## Uhrf2 (E3 ubiquitin-protein ligase UHRF2) in Mus musculus

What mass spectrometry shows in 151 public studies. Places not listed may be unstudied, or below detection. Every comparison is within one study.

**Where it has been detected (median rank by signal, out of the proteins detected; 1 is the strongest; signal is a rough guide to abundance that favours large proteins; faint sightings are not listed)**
  blood myeloid cells	#1200 of 6000 (1 study)
  retinal progenitor cells	#1200 of 4700 (1 study)
  hepatoma cells	#2000 of 8600 (1 study)
  lymph node T cells	#2100 of 7000 (1 study)
  activated CD4+ T cells	#1800 of 4600 (2 studies, 1500 to 2000)
  spinal cord stem cell cultures	#1900 of 4900 (1 study)
  naive CD4+ T cells	#1800 of 4200 (2 studies, 1300 to 2300)
  T cells	#2200 of 6100 (3 studies, 2000 to 2700)
  MH22a cells	#2400 of 6300 (1 study)
  mIMCD-3 cells	#2100 of 4700 (1 study)
  preMegE bone marrow progenitors	#2000 of 4200 (1 study)
  induced regulatory T cells	#2000 of 3800 (1 study)
  blood progenitor cells	#3100 of 8300 (1 study)
  MIN6 cells	#3200 of 8300 (1 study)
  bone marrow pro/pre-B cells	#2300 of 4200 (1 study)
  preCFU-E bone marrow progenitors	#2400 of 4400 (1 study)
  LLC cells	#2600 of 5500 (1 study)
  lung adenocarcinoma cells	#2700 of 5500 (1 study)
  neocortex	#2600 of 5100 (1 study)
  embryo	#2800 of 5700 (1 study)
  Th17 cells	#2900 of 6000 (1 study)
  embryo head	#3200 of 7400 (1 study)
  colon (Mus musculus with Citrobacter rodentium)	#2500 of 4700 (1 study)
  glomerulus	#3000 of 6300 (1 study)
  E0771 cells	#3000 of 6000 (1 study)
  colon epithelium (Mus musculus with Citrobacter rodentium)	#3100 of 6300 (1 study)
  γδT17 cells	#3100 of 6100 (1 study)
  neural retina	#3200 of 6200 (2 studies, 2800 to 3500)
  embryonic fibroblasts	#3300 of 6900 (11 studies, middle half 2900 to 4600)
  intestinal epithelial cells	#3400 of 7300 (1 study)
  inhibitory forebrain neurons	#2500 of 3800 (1 study)
  bone marrow inflammatory monocytes	#3300 of 6700 (1 study)
  Ba/F3 cells	#3000 of 5300 (2 studies, 2300 to 3700)
  fibroblasts	#3300 of 6400 (2 studies, 2800 to 3800)
  colon epithelial cells	#3500 of 7300 (2 studies, 3000 to 4000)
  spleen B cells	#3200 of 5900 (2 studies, 3000 to 3400)
  head	#3200 of 5800 (1 study)
  IMG microglial cells	#3800 of 7700 (2 studies, 3000 to 4500)
  CD8+ T cells	#3600 of 7100 (7 studies, 3000 to 4100)
  pancreatic epithelial cells	#3100 of 5400 (1 study)
  muscle stem cells	#3300 of 5900 (2 studies)
  B cells	#3600 of 6800 (2 studies, 3400 to 3700)
  CD4+ T cells	#3600 of 7100 (5 studies, 2600 to 4100)
  anterior presomitic mesoderm	#3800 of 7500 (1 study)
  Neuro-2a cells	#3700 of 6900 (3 studies, 1500 to 3700)
  activated splenocytes	#3200 of 5000 (1 study)
  microglia	#3800 of 7400 (3 studies, 3400 to 4100)
  somites	#3900 of 7500 (1 study)
  retina	#3500 of 6100 (5 studies, 2600 to 4300)
  embryonic stem cells	#3600 of 6000 (2 studies, 3000 to 4200)
  forebrain excitatory neurons	#3200 of 4700 (1 study)
  bone marrow-derived macrophages	#3700 of 6300 (6 studies, 2200 to 4100)
  C2C12 cells	#4000 of 7200 (1 study)
  macrophages	#3500 of 5500 (2 studies, 3100 to 3900)
  spleen	#4200 of 8200 (6 studies, 4000 to 5400)
  cardiac outflow tract	#3700 of 6200 (1 study)
  MEF cells	#3400 of 5100 (1 study)
  cortical neurons	#4000 of 7000 (2 studies, 3500 to 4400)
  pancreatic cancer cells	#4000 of 7100 (1 study)
  pancreatic cancer organoids	#3400 of 5100 (1 study)
  iKras PDAC cells	#3400 of 5100 (1 study)
  glomeruli	#4800 of 9700 (1 study)
  posterior presomitic mesoderm	#4100 of 7400 (1 study)
  activated B cells	#4300 of 7800 (2 studies, 3700 to 4900)
  AML cells	#3600 of 5600 (1 study)
  pancreatic islets	#4500 of 8500 (2 studies, 3800 to 5200)
  Th2 cells	#4100 of 7200 (2 studies, 3300 to 5000)
  liver	#4200 of 7400 (4 studies, 4000 to 6700)
  J774A.1 cells	#3800 of 5900 (1 study)
  Hepa 1-6 cells	#4300 of 7800 (1 study)
  immortalized bone marrow-derived macrophages	#3700 of 5700 (2 studies, 3500 to 3900)
  thymus	#4400 of 7900 (2 studies, 4300 to 4600)
  spinal cord macrophages	#4600 of 8400 (1 study)
  tenocytes	#4000 of 6200 (1 study)
  podocytes	#4400 of 7400 (1 study)
  cytotoxic T cells	#4200 of 6800 (3 studies, 3800 to 4500)
  B16-F10 cells	#4400 of 7400 (1 study)
  ML-1 cells	#4300 of 7000 (1 study)
  RAW264.7 cells	#4100 of 6200 (1 study)
  colon	#4900 of 8800 (3 studies, 4600 to 5700)
  kidney	#4900 of 8200 (3 studies, 4100 to 6500)
  forebrain	#4700 of 7600 (1 study)
  neuroblastoma tumor	#5000 of 8200 (2 studies, 4100 to 5900)
  ovary	#4900 of 7900 (1 study)
  brain	#5500 of 9400 (3 studies, 5000 to 5600)
  spermatogonia	#4900 of 7300 (1 study)
  lung	#5700 of 9100 (3 studies, 5100 to 6500)
  striatum	#5600 of 8800 (1 study)
  kidney glomerulus	#5700 of 8800 (1 study)
  testis	#6100 of 8900 (2 studies, 5000 to 7100)

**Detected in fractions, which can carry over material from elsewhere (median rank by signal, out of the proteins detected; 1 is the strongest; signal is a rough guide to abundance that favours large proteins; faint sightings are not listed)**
  embryonic fibroblasts, chromatin gradient fraction 4	#400 of 1900 (1 study)
  embryonic stem cells, chromatin	#1800 of 7900 (1 study)

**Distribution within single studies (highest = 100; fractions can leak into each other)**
  microglia 100, BV-2 cells 19, cultured microglia 11
  fractions of neural stem cells: nucleus 100, whole 28, cytosol 10

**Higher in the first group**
  mouse Ba/F3 cells expressing FLT3-ITD with the insertion in the juxtamembrane domain | quizartinib (24 h) vs untreated | 1.8× (n=4)
  mouse Ba/F3 cells expressing FLT3-ITD with the insertion in the tyrosine kinase domain | quizartinib (24 h) vs untreated | 1.6× (n=4)
  subcellular fractions of mouse Ba/F3 cells expressing FLT3-ITD in the juxtamembrane domain | midostaurin (100 nM, 24 h) vs untreated | 2.2× (n=3)
  sorted CD45-intermediate B220-intermediate IgM-negative pro- and pre-B cell precursors from bone marrow of mice | leukemia with heterozygous mutant IL7R vs control pro/pre-B cells | 2.2× (n=3)
  sorted CD45-intermediate B220-intermediate IgM-negative pro- and pre-B cell precursors from bone marrow of mice | leukemia with homozygous mutant IL7R vs control pro/pre-B cells | 1.9× (n=3)
  Slc33a1 knockout KPK mouse lung cancer cells | Slc33a1 knockout with empty vector vs Slc33a1 cDNA add-back | 1.4× (n=3)
  allograft tumors of mouse melanoma cells grown in C57BL/6 mice | Ndufs4 knockout vs non-targeting control | 2× (n=4)
  mouse MH22a hepatoma cells | tirapazamine-resistant subline (kept in 5 µM tirapazamine) vs parental line | 1.5× (n=3)
  sorted male germ cells from mouse testis | zygotene vs leptotene spermatocytes | 1.6× (n=3)
  sorted male germ cells from mouse testis | early pachytene vs zygotene spermatocytes | 1.7× (n=3)

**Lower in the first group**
  primary B cells from mouse lymph nodes, activated in culture | LPS + IL-4 stimulation vs naive | 3.9× (n=3)
  primary B cells from mouse lymph nodes | activated vs naive | 3.7× (n=3)
  B cells purified from lymph nodes of adult C57BL/6 mice | anti-CD40 (40 h) vs naive | 1.5× (n=3)
  primary CD4+ T cells from mice transduced with an empty vector | CD3/CD28 activation for 48 h vs non-stimulated, empty vector | 1.5× (n=4)
  46C mouse embryonic stem cells | 2i + LIF medium vs serum + LIF medium | 2.2× (n=2)
  immortalized adult-derived mouse microglial (IMG) cells | LPS (24 h) vs untreated, in wild type cells | 1.7× (n=3)
  immortalized adult-derived mouse microglial (IMG) cells | LPS (24 h) vs untreated, in Kdm5b knockout cells | 1.5× (n=3)
  kidney of C57BL/6J mice | 4 weeks vs 1 week of age | 2.7× (n=10)
  mouse macrophages in culture | Neisseria OMVs (50 µg/mL, 24 h) vs PBS | 2.8× (n=3)
  macrophages differentiated in culture from mouse Hoxb8 progenitors with M-CSF | LPS (100 ng/ml, 24 h) vs untrained | 1.5× (n=4)
  macrophages differentiated in culture from mouse Hoxb8 progenitors with M-CSF | poly(I:C) (10 µg/ml, 24 h) vs untrained | 1.7× (n=4)
  cultured primary mouse mast cells | IgE and IL-4 vs untreated | 1.6× (n=4)
  cultured primary mouse mast cells | IgE, IL-4 and IL-33 vs untreated | 1.7× (n=4)
  sorted male germ cells from mouse testis | early diplotene vs late pachytene spermatocytes | 1.6× (n=3)

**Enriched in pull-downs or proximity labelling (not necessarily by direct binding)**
  streptavidin pull-downs from mouse cells expressing ectromelia virus C15 protein constructs | C15-TurboID proximity labeling vs 802-TurboID control | 2.1× (n=5)

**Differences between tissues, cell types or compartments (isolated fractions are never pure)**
  mouse neural stem cells | nucleus vs whole cell input | 3.5× higher (n=4)
  mouse neural stem cells | nucleus vs cytosol | 10× higher (n=4)

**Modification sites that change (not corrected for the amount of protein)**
  S668 phosphorylation (Q7TMI3): mouse Ba/F3 pro-B cells expressing JAK2 | JAK2 V617F vs wild-type JAK2, both untreated | 6× lower (n=4)
  S668 phosphorylation (Q7TMI3): mouse Ba/F3 pro-B cells expressing JAK2 | EPO vs untreated, wild-type JAK2 | 3.3× lower (n=4)
  S668 phosphorylation (Q7TMI3): mouse Ba/F3 pro-B cells expressing JAK2 V617F | MEK inhibitor vs DMSO | 1.6× higher (n=4)
  S668 phosphorylation (Q7TMI3): mouse Ba/F3 pro-B cells expressing JAK2 V617F | Ybx1 shRNA knockdown vs non-targeting shRNA | 1.7× lower (n=4)
  S668 phosphorylation (Q7TMI3): mouse Ba/F3 cells expressing FLT3-ITD with the insertion in the juxtamembrane domain | quizartinib (24 h) vs untreated | 2.4× higher (n=4)
  S668 phosphorylation (Q7TMI3): mouse NMuMG mammary epithelial cells stably expressing the indicated construct | Fgfr2 lacking exon 18 overexpression vs GFP | 2.1× lower (n=4)
  S668 phosphorylation (Q7TMI3): mouse NMuMG mammary epithelial cells stably expressing the indicated construct | Fgfr2 lacking exon 18 vs full-length Fgfr2 | 1.8× lower (n=4)